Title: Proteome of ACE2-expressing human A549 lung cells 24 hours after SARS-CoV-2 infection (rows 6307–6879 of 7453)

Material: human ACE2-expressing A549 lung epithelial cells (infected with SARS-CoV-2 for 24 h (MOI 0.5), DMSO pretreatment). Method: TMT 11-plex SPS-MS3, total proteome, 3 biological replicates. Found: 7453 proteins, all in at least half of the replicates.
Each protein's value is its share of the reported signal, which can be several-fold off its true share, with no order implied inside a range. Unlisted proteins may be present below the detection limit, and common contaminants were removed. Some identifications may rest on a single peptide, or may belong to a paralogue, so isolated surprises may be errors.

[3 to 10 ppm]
- ABHD4
- ABRAXAS1
- ACTL8
- ACTR8
- ADAM15
- ADGRG1
- ADIPOR1
- AGGF1
- AGPAT2
- AKAP11
- ALG9
- ALKBH4
- ALKBH6
- ALKBH8
- ALX1
- AMD1
- AMOTL2
- ANAPC10
- ANKIB1
- ANKRD11
- ANKRD2
- ANKRD46
- ANKS6
- ANTKMT
- AP1S2
- AP4B1
- AP5M1
- AP5Z1
- APBB1
- APOBEC3F
- ARAP3
- ARHGAP39
- ARMC9
- ARSD
- ATAD5
- ATF7
- ATG101
- ATP11C
- ATP13A3
- ATP2C2
- ATP8B2
- ATP9B
- AURKB
- BACH1
- BAZ2B
- BBS2
- BCL2L12
- BICRA
- BLOC1S4
- BOLA1
- BTN2A1
- C16orf96
- C1orf52
- C1RL
- C2CD2
- C4A
- C4BPA
- C4orf54
- C5orf22
- C6orf120
- C8orf76
- CAB39L
- CABIN1
- CAMSAP3
- CAPN15
- CASP10
- CASP9
- CC2D2A
- CCDC117
- CCDC127
- CCDC60
- CCDC80
- CCNDBP1
- CD58
- CDC42BPG
- CDC45
- CDKAL1
- CDR2
- CEACAM1
- CEBPD
- CENPH
- CENPT
- CENPX
- CEP250
- CEP76
- CEP85
- CEPT1
- CFAP58
- CGAS
- CHAF1B
- CHPF2
- CLASRP
- CLCN2
- CLCN5
- CLDN3
- CLK3
- CLK4
- CMSS1
- CMTR2
- CNNM1
- CNOT6L
- COQ8A
- CPLX3
- CPM
- CPNE4
- CPNE7
- CPTP
- CRABP2
- CRACD
- CRADD
- CRYBG1
- CSF2RA
- CTNNBIP1
- CUL7
- CUL9
- CUSTOS
- DAB2IP
- DCLK2
- DCP1B
- DCP2
- DDC
- DDHD1
- DDIT4L
- DDX59
- DDX60
- DEF8
- DEFA3
- DENND1A
- DENND5A
- DHRS7B
- DHX35
- DIPK2A
- DIS3L
- DNA2
- DNAH17
- DNMT3A
- DOP1A
- DOP1B
- DTNBP1
- DUSP22
- DYNC2I1
- DYNC2I2
- EFCAB7
- EI24
- EID2
- ELP6
- EML6
- EMP2
- EOGT
- EPB41L4A
- EYA4
- FA2H
- FAAH2
- FAM168A
- FAM171A1
- FAM241A
- FANCB
- FBH1
- FBXL17
- FBXO11
- FBXO17
- FBXO43
- FCHSD1
- FCRL5
- FCSK
- FGD1
- FGFR1OP2
- FHIP1B
- FIG4
- FKBPL
- FMNL3
- FOXA1
- FOXA2
- FOXJ3
- FOXRED2
- FRA10AC1
- FREM2
- FRK
- FRMD4A
- FRMPD3
- FSIP2
- FSTL1
- FUCA1
- FUT8
- FZD7
- GABRA5
- GAMT
- GARRE1
- GFOD1
- GGCX
- GLMP
- GLT8D1
- GPAM
- GPCPD1
- GPN3
- GPR180
- GRB7
- GREM1
- GRPEL2
- GSE1
- GSTM4
- GTF2H2C
- GTF2H3
- GTPBP8
- GUF1
- GVINP1
- HAUS2
- HAUS4
- HAUS5
- HERC6
- HFE
- HGF
- HIVEP2
- HMGCS2
- HNF4A
- HSF1
- ICE1
- ID1
- IER3IP1
- IFFO1
- IFITM3
- IFT172
- IFT46
- IFT57
- IL1RAP
- ILRUN
- INAVA
- ING2
- ING4
- INO80B
- INPP4A
- INPP5F
- INTS4
- IQCJ-SCHIP1
- IRF2
- IRF5
- IRF9
- ISCA1
- ITGA1
- ITGB1BP1
- JAG1
- KBTBD4
- KCNB1
- KDM1B
- KDM4A
- KEAP1
- KIAA0753
- KIF22
- KIF5C
- KLHL10
- KLHL22
- KLHL29
- KLHL42
- L1CAM
- L3MBTL3
- LAMA3
- LBH
- LCOR
- LENG1
- LGALS13
- LGMN
- LGR4
- LIG4
- LIN9
- LMAN2L
- LONP2
- LPIN3
- LRCH1
- LRCH4
- LRP1
- LRRCC1
- LYRM1
- LYRM7
- LZTS2
- MAEA
- MANBA
- MAP1LC3A
- MAP2
- MAP3K2
- MAP3K21
- MAP3K5
- MAPK7
- MAPKAPK3
- MARF1
- MBLAC2
- MBNL2
- MBTPS2
- MED11
- MED20
- MED28
- MEGF8
- MEIS2
- METTL8
- MFSD1
- MIER1
- MITD1
- MLLT11
- MPLKIP
- MRM2
- MRNIP
- MRPS21
- MT-ND5
- MTFR1
- MTO1
- MTR
- MVB12B
- MX1
- MYH16
- MYO15A
- N4BP2
- NAB2
- NABP2
- NACC2
- NAGA
- NAGPA
- NBDY
- NBR1
- NCKIPSD
- NCOA6
- NDEL1
- NDUFB1
- NECTIN3
- NEIL2
- NEK1
- NES
- NKIRAS1
- NME4
- NME7
- NMNAT1
- NOL12
- NOTCH1
- NR2F1
- NR2F2
- NR2F6
- NRAP
- NRM
- NSL1
- NSMAF
- NSUN6
- OAS1
- OBSCN
- OPHN1
- ORMDL3
- OSBPL7
- PABPN1
- PARP16
- PARP2
- PAXIP1
- PCBD1
- PCGF6
- PCMTD1
- PDE6C
- PDE8A
- PDK3
- PDXP
- PEX26
- PGPEP1
- PGS1
- PHLDA3
- PHLDB3
- PHLPP1
- PI4KB
- PIF1
- PIGH
- PIKFYVE
- PIP4P1
- PITPNM2
- PKD1L2
- PKMYT1
- PLEKHF1
- PLPP3
- PLSCR3
- PMS1
- POC1A
- POLI
- POLK
- PPIP5K1
- PPP1R26
- PPP2R3A
- PRDM10
- PRDM11
- PRDM2
- PRICKLE2
- PRODH
- PROS1
- PRR14L
- PRR15
- PTAR1
- PTK7
- PTPMT1
- PWWP2A
- R3HDM1
- RAC3
- RAD51AP1
- RAD54B
- RASSF2
- RASSF4
- RBM23
- RBM38
- RBPJ
- RCE1
- RELL1
- RETREG2
- REV3L
- RFFL
- RFX1
- RGL2
- RILPL1
- RINT1
- RLF
- RLIM
- RMDN2
- RMI1
- RNF123
- RNF135
- RNF169
- RNF185
- RNF187
- ROS1
- RPAIN
- RPIA
- RPP21
- RRAD
- RREB1
- RSPRY1
- RTKN
- S100A2
- SAP30L
- SASH1
- SAT2
- SAV1
- SC5D
- SCAND1
- SCAPER
- SDC4
- SDCCAG8
- SELENOO
- SEPTIN5
- SERPINF1
- SFXN4
- SH2B1
- SH3BGRL2
- SH3BP5L
- SHB
- SHROOM2
- SIRT6
- SIVA1
- SKA2
- SLC12A5
- SLC1A3
- SLC25A35
- SLC25A44
- SLC25A46
- SLC2A6
- SLC35A4
- SLC35E3
- SLC37A4
- SLC41A3
- SLC44A2
- SLC49A4
- SLC5A3
- SLC7A2
- SLC9A7
- SLITRK6
- SMARCAL1
- SMARCD3
- SMG7
- SMIM26
- SMOX
- SMPD1
- SOCS6
- SOWAHC
- SOX4
- SP4
- SPIDR
- SPP1
- STARD10
- STK38L
- STRADA
- STX10
- STXBP5
- SUPT7L
- SYNGR1
- SYNGR3
- SYNJ1
- SYTL4
- TAF12
- TAF9B
- TAPBPL
- TATDN2
- TCEA3
- TCF7L2
- TEP1
- TERF1
- TESC
- TFAP4
- TFPI
- TGFB1
- TGFBRAP1
- THAP11
- TIGD5
- TK2
- TLE5
- TLL2
- TM7SF3
- TMBIM6
- TMEM167A
- TMEM168
- TMEM184B
- TMEM223
- TMEM41A
- TMEM9B
- TMUB2
- TNC
- TNFRSF12A
- TPCN1
- TPRG1L
- TRAPPC9
- TRIQK
- TRIT1
- TSNAXIP1
- TSPAN13
- TSPAN14
- TSPAN4
- TTC33
- TTC38
- TTC7A
- TTC9
- TTL
- TUBB2B
- TUBGCP6
- UBE2G2
- UBE2Q2
- UBE3D
- UBXN8
- UNC93B1
- UPF3A
- USP9Y
- VAMP3
- VARS2
- VAV3
- VRK3
- WASF1
- WNT2B
- WWC2
- WWOX
- WWP2
- XPO6
- XRCC3
- YDJC
- YIF1A
- ZBTB33
- ZC3H3
- ZC3H8
- ZCCHC3
- ZDHHC18
- ZEB1
- ZER1
- ZFYVE1
- ZGPAT
- ZHX1
- ZHX2
- ZNF143
- ZNF197
- ZNF260
- ZNF280B
- ZNF415
- ZNF512B
- ZNF518B
- ZNF646
- ZNF700
- ZNF740
- ZWINT